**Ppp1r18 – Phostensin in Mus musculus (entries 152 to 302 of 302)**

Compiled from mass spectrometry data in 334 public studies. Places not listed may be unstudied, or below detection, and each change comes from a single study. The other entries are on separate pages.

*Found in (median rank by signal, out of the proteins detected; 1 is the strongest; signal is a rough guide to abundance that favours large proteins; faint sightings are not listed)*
  colon epithelial cells: no. 3400 of 6200 (2 studies, 1400 to 5400)
  embryonic stem cells: no. 3300 of 5600 (13 studies, middle half 2500 to 3600)
  hematopoietic progenitor cells: no. 3600 of 6600 (1 study)
  LM3 cells: no. 3400 of 5800 (1 study)
  leukemia stem cells: no. 3500 of 6100 (2 studies, 2300 to 4800)
  Hepa 1-6 cells: no. 3500 of 6100 (2 studies, 3100 to 4000)
  brown adipose tissue: no. 3600 of 6000 (3 studies, 3400 to 4700)
  cancer-associated fibroblasts: no. 3400 of 5500 (1 study)
  preosteoclasts: no. 3500 of 5600 (1 study)
  forebrain: no. 4100 of 7600 (1 study)
  cortical astrocytes: no. 3800 of 6500 (1 study)
  pluripotent stem cells: no. 4100 of 7000 (1 study)
  brain endothelial cells: no. 3700 of 5500 (1 study)
  neural progenitor cells: no. 4000 of 6300 (1 study)
  liver: no. 4300 of 7200 (14 studies, middle half 3400 to 4700)
  kidney: no. 4500 of 7400 (5 studies, 2000 to 5500)
  adipose tissue: no. 4200 of 6500 (1 study)
  N9 microglia: no. 4300 of 6300 (1 study)
  cerebral cortex: no. 4700 of 7000 (3 studies, 4300 to 5300)
  retina: no. 5400 of 7700 (1 study)
  brain: no. 6100 of 9400 (3 studies, 4400 to 6200)
  primary neurons: no. 6100 of 9200 (1 study)

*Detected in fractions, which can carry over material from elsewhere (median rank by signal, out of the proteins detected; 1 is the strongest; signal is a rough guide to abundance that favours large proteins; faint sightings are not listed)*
  C2C12 cells, nucleus: no. 230 of 5800 (1 study)
  RAW264.7 cells, phagosomes: no. 200 of 2800 (1 study)
  T-cell blasts, T-cell immunological synaptosomes: no. 270 of 3300 (1 study)
  bone marrow-derived dendritic cells, phagosomes: no. 240 of 2300 (1 study)
  iKras PDAC cells, OOPS organic phase: no. 350 of 2600 (1 study)
  bone marrow-derived macrophages, phagosomes: no. 330 of 2100 (1 study)
  E0771 LM2 cells, plasma membrane: no. 590 of 3300 (1 study)
  T-cell blasts, exosomes: no. 640 of 3100 (1 study)
  bone marrow, cytoplasm: no. 1100 of 7300 (1 study)
  small intestinal epithelial cells, cytosol: no. 950 of 4900 (1 study)
  mesothelial cells, cytosol: no. 1100 of 4200 (1 study)
  embryonic stem cells, nucleus: no. 1200 of 4900 (2 studies, 610 to 1900)
  small intestinal epithelial cells, membranes: no. 1500 of 6400 (1 study)
  mesothelial cells, membranes: no. 1700 of 6000 (1 study)
  bone marrow, membranes: no. 2200 of 8900 (1 study)

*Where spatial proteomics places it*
  plasma membrane (UniProt gives cytoplasm and cytoskeleton): E14TG2a cells
  actin-binding proteins: cortical neurons

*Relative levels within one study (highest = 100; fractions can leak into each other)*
  mesangial cells 100, glomerular endothelial cells 81
  cultured microglia 100, BV-2 cells 63, microglia 49
  subcutaneous white adipose tissue 100, spleen 88, lung 88, gonadal adipose tissue 87, down to brain 29
  sciatic nerve 100, paw skin 86, dorsal root ganglion 62, dorsal spinal cord 36
  fractions of 4T1 cells: large extracellular vesicles 100, blebbisomes 87, small extracellular vesicles 45, 2800 g pellet 44

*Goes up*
  Myc knockout vs control, in splenic follicular B cells from mice, sorted and activated in culture with anti-IgM and IL-4 for 24 h: 1.5-fold (n=3)
  high-fat diet vs normal chow diet, in interscapular brown adipose tissue of mice: 1.5-fold (n=4)
  serum/LIF steady state vs 2iL ground state, in mouse E14Tg2a embryonic stem cells: quantified only in SL steady state (n=3)
  epiblast-like stem cells (72 h) vs 2iL ground state, in mouse E14Tg2a embryonic stem cells: quantified only in EpiLSC (n=3)
  2iL to serum/LIF for 1 day vs 2iL, in mouse E14Tg2a embryonic stem cells: quantified only in SL day 1 (n=3)
  2iL to serum/LIF for 3 days vs 2iL, in mouse E14Tg2a embryonic stem cells: quantified only in SL day 3 (n=3)
  2iL to serum/LIF for 7 days vs 2iL, in mouse E14Tg2a embryonic stem cells: quantified only in SL day 7 (n=3)
  wild-type LSD1 rescue vs Lsd1 knockout, in mouse CCE embryonic stem cells: 1.6-fold (n=4)
  catalytic-mutant LSD1 (A540E/K662A) rescue vs Lsd1 knockout, in mouse CCE embryonic stem cells: 1.4-fold (n=4)
  day 4 neutrophils vs day 0 progenitors, control cells, in neutrophils differentiated from mouse Hoxb8 cells for 4 days vs mouse Hoxb8 cell-derived progenitors, before differentiation: 1.8-fold (n=3)
  LPS (24 h) vs untreated, in wild type cells, in immortalized adult-derived mouse microglial (IMG) cells: 1.5-fold (n=3)
  liver-specific Uox knockout vs control, in kidney of mice with hepatocyte-specific Uox deletion and control mice: 1.7-fold (n=6)
  CDAHFD vs regular chow, in liver of mice: 1.9-fold (n=6)
  CCl4 vs olive oil control, in liver of male C57BL/6 mice: 1.7-fold (n=3)
  hepatocyte Tsc1 knockout with RagA GTP vs wild type, in livers of adult female mice after 24 h fasting: 1.6-fold (n=4)
  advanced NASH (fibrotic) vs normal, in liver of mice: quantified only in NASH liver (n=8)
  hepatocyte-specific Atg7 knockout vs control, in cytoplasmic fraction of livers from 3-month-old C57BL/6 mice: 4.2-fold
  valinomycin with oleic acid vs valinomycin alone, in mouse NIH-3T3 fibroblasts: 2.4-fold (n=3)
  postnatal day 15 vs day 10, in oocytes isolated from mouse ovaries: quantified only in P15 (n=6)
  cerulein-induced acute pancreatitis vs sham, in pancreas of mice: 1.8-fold (n=6)
  imiquimod with vehicle gel vs vehicle gel only, in back skin of adult mice: 1.6-fold (n=6)
  4 weeks vs 1 week of age, in spleen of C57BL/6J mice: 2.5-fold (n=10)

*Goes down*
  trametinib plus nintedanib (3 days) vs untreated, in secreted proteins in concentrated culture supernatant of mouse 9091 pancreatic cancer cells: 1.7-fold (n=3)
  activated vs naive, in primary B cells from mouse lymph nodes: 2.2-fold (n=3)
  TLR9 ligand added vs none, in wild-type B cells stimulated with anti-IgM and anti-CD40, in splenic CD23+ B cells from mice, purified and stimulated in vitro: 1.4-fold (n=4)
  anti-CD40 + IL-4 (40 h) vs naive, in B cells purified from lymph nodes of adult C57BL/6 mice: 1.9-fold (n=3)
  anti-IgM (40 h) vs naive, in B cells purified from lymph nodes of adult C57BL/6 mice: 2.6-fold (n=3)
  anti-IgM + anti-CD40 (40 h) vs naive, in B cells purified from lymph nodes of adult C57BL/6 mice: 3-fold (n=3)
  anti-IgM + anti-CD40 + IL-4 (40 h) vs naive, in B cells purified from lymph nodes of adult C57BL/6 mice: 4-fold (n=3)
  anti-IgM + IL-4 (40 h) vs naive, in B cells purified from lymph nodes of adult C57BL/6 mice: 3.9-fold (n=3)
  L-carnitine vs none, both under mTOR inhibitor for 2 days, in single pre-implantation mouse embryos: 1.6-fold (n=5)
  4 weeks vs 1 week of age, in brain of C57BL/6J mice: 2.2-fold (n=9)
  diet-induced obesity (high-fat diet) vs normal chow control, in brown adipose tissue of adult male C57BL/6J mice: 1.8-fold (n=6)
  CD3/CD28 activation for 48 h vs non-stimulated, empty vector, in primary CD4+ T cells from mice transduced with an empty vector: 1.7-fold (n=4)
  CD3/CD28 stimulation for 48 h vs not stimulated, Foxk1 knockout, in CD8+ T cells from wild-type mice: 2-fold (n=4)
  CYLD-deficient vs wild-type, day 3 of reprogramming, in mouse embryonic fibroblasts and early iPSC colonies during reprogramming with Yamanaka factors: 1.5-fold (n=3)
  CYLD-deficient vs wild-type, day 4 of reprogramming, in mouse embryonic fibroblasts and early iPSC colonies during reprogramming with Yamanaka factors: 2-fold (n=3)
  day 3 vs day 0 of reprogramming, wild-type, in mouse embryonic fibroblasts and early iPSC colonies during reprogramming with Yamanaka factors: 1.9-fold (n=3)
  day 3 vs day 0 of reprogramming, CYLD-deficient, in mouse embryonic fibroblasts and early iPSC colonies during reprogramming with Yamanaka factors: 3-fold (n=3)
  Lsd1 knockout vs wild type, in mouse CCE embryonic stem cells: 1.6-fold (n=4)
  4 weeks vs 1 week of age, in kidney of C57BL/6J mice: 1.9-fold (n=10)
  NPLC0393 vs no NPLC0393, both with CCl4, in liver of male C57BL/6 mice: 1.4-fold (n=3)
  APP NL-G-F knock-in vs wild type, 12 months old, in CD11b-positive microglia isolated from cerebrum of mice: 2.3-fold (n=3)
  4F mini-oocytes (day 21) vs in vivo fully grown oocytes, in oocyte-like cells (mini-oocytes) induced in culture from mouse embryonic stem cells vs fully grown oocytes collected from ovaries of mice: quantified only in In vivo oocytes (n=3)
  8F mini-oocytes (day 21) vs in vivo fully grown oocytes, in oocyte-like cells (mini-oocytes) induced in culture from mouse embryonic stem cells vs fully grown oocytes collected from ovaries of mice: 4.1-fold (n=3)
  24 h 2D culture of primary hepatocytes vs whole liver, in primary hepatocytes isolated from liver of adult male C57BL/6NTac mice and 2D-cultured vs liver of adult male C57BL/6NTac mice: quantified only in Liver (n=8)
  ERK inhibitor (24 h) vs DMSO, in primary myoblasts isolated from mouse gastrocnemius muscle and expanded in culture: 1.8-fold (n=3)

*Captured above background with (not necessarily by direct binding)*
  microcystin-LR beads vs empty beads, double knockout cells, in microcystin-LR bead pull-downs from mouse embryonic fibroblasts: 10-fold (n=3)
  BirA*-palladin proximity labelling vs BirA* control, in streptavidin pull-downs of biotinylated proteins from mouse im-PSC-C2 pancreatic fibroblasts: quantified only in Palladin bait (n=3)
  BirA*-ponsin proximity labelling vs BirA* alone, in streptavidin pull-downs of biotinylated proteins from mouse im-PSC-C2 pancreatic fibroblasts: quantified only in Ponsin bait (n=3)

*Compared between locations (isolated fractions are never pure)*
  dorsal spinal cord vs dorsal root ganglia, in Mus musculus: 1.7-fold lower (n=6)
  kidney vs brain, in Mus musculus: 1.4-fold higher (n=2)
  kidney vs liver, ZT4, in Mus musculus nuclear extract: 1.6-fold higher (n=3)
  lung vs liver, ZT7, in Mus musculus nuclear extract: 2.5-fold higher (n=3)
  lung vs liver, ZT10, in Mus musculus nuclear extract: 4.2-fold higher (n=3)
  podocytes vs endothelial cells, in Mus musculus: quantified only in endothelial (n=5)
  TIS vs parental cell lysate, in Mus musculus T-cell blasts: 16-fold higher (n=3)
  exosomes vs parental cell lysate, in Mus musculus T-cell blasts: 6.9-fold higher (n=3)
  TIS vs parental cell lysate, in Mus musculus T-cell blasts: 27-fold higher (n=3)
  exosomes vs parental cell lysate, in Mus musculus T-cell blasts: 4.3-fold higher (n=3)

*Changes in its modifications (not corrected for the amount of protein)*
  S125 phosphorylation (Q8BQ30): dexamethasone vs untreated, both insulin-stimulated, in mouse 3T3-L1 adipocytes differentiated in culture: 1.9-fold lower (n=4)
  S125 and/or S134 phosphorylation (Q8BQ30): EPO vs untreated, wild-type JAK2, in mouse Ba/F3 pro-B cells expressing JAK2: quantified only in WT EPO (n=4)
  S125 and/or S134 phosphorylation (Q8BQ30): ruxolitinib and EPO vs EPO alone, wild-type JAK2, in mouse Ba/F3 pro-B cells expressing JAK2: 1.9-fold higher (n=4)
  S126 phosphorylation (Q8BQ30): TNF vs untreated, both insulin-stimulated, in mouse 3T3-L1 adipocytes differentiated in culture: 2.8-fold higher (n=4)
  S134 phosphorylation (Q8BQ30): pilocarpine-induced status epilepticus vs mock treatment, both 4 h after, diazepam given to both, in hippocampus of adult male C57BL/6N mice: 1.8-fold lower (n=4)
  S146 phosphorylation (Q8BQ30): Fgfr2 lacking exon 18 overexpression vs GFP, in mouse NMuMG mammary epithelial cells stably expressing the indicated construct: 1.8-fold higher (n=4)
  S194 phosphorylation (Q8BQ30): ruxolitinib and EPO vs EPO alone, wild-type JAK2, in mouse Ba/F3 pro-B cells expressing JAK2: 1.5-fold higher (n=4)
  S194 phosphorylation (Q8BQ30): Fgfr2 lacking exon 18 overexpression vs GFP, in mouse NMuMG mammary epithelial cells stably expressing the indicated construct: 1.5-fold higher (n=4)
  S208 phosphorylation (Q8BQ30): chronic insulin vs untreated, both insulin-stimulated, in mouse 3T3-L1 adipocytes differentiated in culture: 1.6-fold higher (n=4)
  S208 phosphorylation (Q8BQ30): dexamethasone vs untreated, both insulin-stimulated, in mouse 3T3-L1 adipocytes differentiated in culture: 2-fold lower (n=4)
  S208 phosphorylation (Q8BQ30): TNF vs untreated, both insulin-stimulated, in mouse 3T3-L1 adipocytes differentiated in culture: 2.5-fold higher (n=4)
  S208 phosphorylation (Q8BQ30): TNF vs untreated, both unstimulated, in mouse 3T3-L1 adipocytes differentiated in culture: 2.7-fold higher (n=4)
  S208 phosphorylation (Q8BQ30): JAK2 V617F vs wild-type JAK2, both untreated, in mouse Ba/F3 pro-B cells expressing JAK2: 1.9-fold lower (n=4)
  S208 phosphorylation (Q8BQ30): quizartinib (24 h) vs untreated, in mouse Ba/F3 cells expressing FLT3-ITD with the insertion in the juxtamembrane domain: 1.7-fold lower (n=4)
  S212 phosphorylation (Q8BQ30): dexamethasone vs untreated, both insulin-stimulated, in mouse 3T3-L1 adipocytes differentiated in culture: 1.7-fold lower (n=4)
  S212 phosphorylation (Q8BQ30): TNF vs untreated, both insulin-stimulated, in mouse 3T3-L1 adipocytes differentiated in culture: 2.2-fold higher (n=4)
  S212 phosphorylation (Q8BQ30): TNF vs untreated, both unstimulated, in mouse 3T3-L1 adipocytes differentiated in culture: 2.5-fold higher (n=4)
  S212 phosphorylation (Q8BQ30): JAK2 V617F vs wild-type JAK2, both untreated, in mouse Ba/F3 pro-B cells expressing JAK2: 1.8-fold lower (n=4)
  S212 phosphorylation (Q8BQ30): ruxolitinib and EPO vs EPO alone, wild-type JAK2, in mouse Ba/F3 pro-B cells expressing JAK2: 2-fold lower (n=4)
  S212 phosphorylation (Q8BQ30): quizartinib (24 h) vs untreated, in mouse Ba/F3 cells expressing FLT3-ITD with the insertion in the juxtamembrane domain: 2.1-fold lower (n=4)
  S212 phosphorylation (Q8BQ30): 1-NM-PP1 vs DMSO pretreatment, both with 4OHT induction, in Erk1-knockout, Erk2-null mouse embryonic stem cells expressing analogue-sensitive Erk2 Q103A and inducible cRAF-ErT2: 1.5-fold lower (n=3)
  S212 phosphorylation (Q8BQ30): pilocarpine-induced status epilepticus vs mock treatment, both 4 h after, diazepam given to both, in hippocampus of adult male C57BL/6N mice: 1.5-fold higher (n=4)
  S212 phosphorylation (Q8BQ30): pilocarpine-induced status epilepticus vs mock treatment, both 24 h after, diazepam given to both, in hippocampus of adult male C57BL/6N mice: 1.8-fold higher (n=4)
  S212 phosphorylation (Q8BQ30): Fgfr2 lacking exon 18 overexpression vs GFP, in mouse NMuMG mammary epithelial cells stably expressing the indicated construct: 1.8-fold higher (n=4)
  S221 phosphorylation (Q8BQ30): insulin (100 nM, 10 min) vs no insulin, in antimycin A-treated cells, in mouse 3T3-L1 adipocytes differentiated in culture: 5-fold higher (n=4)
  S224 phosphorylation (Q8BQ30): insulin (100 nM, 10 min) vs no insulin, in TNF-treated cells, in mouse 3T3-L1 adipocytes differentiated in culture: 5.3-fold higher (n=4)
  S224 phosphorylation (Q8BQ30): insulin (100 nM, 10 min) vs no insulin, in MPQ-treated cells, in mouse 3T3-L1 adipocytes differentiated in culture: quantified only in MPQ insulin (n=4)
  S224 phosphorylation (Q8BQ30): quizartinib (1.5 h) vs untreated, in mouse Ba/F3 cells expressing FLT3-ITD with the insertion in the juxtamembrane domain: 1.8-fold lower (n=4)
  S224 phosphorylation (Q8BQ30): HBSS starvation (1 h) vs fed DMEM, in ULK1-re-expressing cells, in ULK1/ULK2 double knockout mouse embryonic fibroblasts: 2-fold lower (n=5)
  S224 phosphorylation (Q8BQ30): 4OHT induction of cRAF-ErT2 (2 h) vs non-induced, both with DMSO, in Erk1-knockout, Erk2-null mouse embryonic stem cells expressing analogue-sensitive Erk2 Q103A and inducible cRAF-ErT2: 3.2-fold higher (n=3)
  S224 phosphorylation (Q8BQ30): 1-NM-PP1 vs DMSO pretreatment, both with 4OHT induction, in Erk1-knockout, Erk2-null mouse embryonic stem cells expressing analogue-sensitive Erk2 Q103A and inducible cRAF-ErT2: 2.3-fold lower (n=3)
  S224 phosphorylation (Q8BQ30): 32 °C vs 37 °C, both in 350 mOsm/l medium, in quiescent primary lung fibroblasts from mice, grown to confluence in culture: 2.4-fold lower (n=2)
  S234 phosphorylation (Q8BQ30): EPO vs untreated, wild-type JAK2, in mouse Ba/F3 pro-B cells expressing JAK2: quantified only in WT untreated (n=4)
  S234 phosphorylation (Q8BQ30): Ybx1 shRNA knockdown vs non-targeting shRNA, in mouse Ba/F3 pro-B cells expressing JAK2 V617F: 2.3-fold lower (n=4)
  S234 phosphorylation (Q8BQ30): quizartinib (24 h) vs untreated, in mouse Ba/F3 cells expressing FLT3-ITD with the insertion in the juxtamembrane domain: 2.4-fold lower (n=4)
  S234 phosphorylation (Q8BQ30): 6 h of epiblast-like cell induction vs untreated, in mouse embryonic stem cells (E14TG2a) differentiated towards epiblast-like cells: 4.5-fold higher (n=4)
  S234 phosphorylation (Q8BQ30): p38a deletion (4-hydroxytamoxifen) vs ethanol vehicle, in mouse mammary tumour cells with a conditional p38a (Mapk14) allele, SILAC-labelled cultures, phosphopeptide-enriched: 2.1-fold higher (n=7)
  S412 phosphorylation (Q8BQ30): EPO vs untreated, wild-type JAK2, in mouse Ba/F3 pro-B cells expressing JAK2: 3.6-fold higher (n=4)
  S412 phosphorylation (Q8BQ30): ruxolitinib and EPO vs EPO alone, wild-type JAK2, in mouse Ba/F3 pro-B cells expressing JAK2: 2.9-fold lower (n=4)
  S412 phosphorylation (Q8BQ30): HBSS starvation (1 h) vs fed DMEM, in ULK1-re-expressing cells, in ULK1/ULK2 double knockout mouse embryonic fibroblasts: 1.5-fold lower (n=5)
  S412 phosphorylation (Q8BQ30): day 3 vs day 1 after plating, Erk1 R84H, in mouse NIH3T3 cell clones stably expressing human Erk1: 3.1-fold lower (n=3)
  S412 phosphorylation (Q8BQ30): Fgfr2 lacking exon 18 overexpression vs GFP, in mouse NMuMG mammary epithelial cells stably expressing the indicated construct: 2.3-fold higher (n=4)
  S412 phosphorylation (Q8BQ30): Fgfr2 lacking exon 18 vs full-length Fgfr2, in mouse NMuMG mammary epithelial cells stably expressing the indicated construct: 1.7-fold higher (n=4)
  S464 phosphorylation (Q8BQ30): 32 °C vs 37 °C, both in 350 mOsm/l medium, in quiescent primary lung fibroblasts from mice, grown to confluence in culture: 1.4-fold lower (n=2)
  S510 phosphorylation (Q8BQ30): Fgfr2 lacking exon 18 overexpression vs GFP, in mouse NMuMG mammary epithelial cells stably expressing the indicated construct: 1.9-fold higher (n=4)
  Y272 phosphotyrosine (Q8BQ30): Fgfr2 lacking exon 18 vs full-length Fgfr2, in mouse NMuMG mammary epithelial cells stably expressing the indicated construct: 4.3-fold higher (n=3)
  Y434 phosphotyrosine (Q8BQ30): Fgfr2 lacking exon 18 vs full-length Fgfr2, in mouse NMuMG mammary epithelial cells stably expressing the indicated construct: 1.8-fold higher (n=3)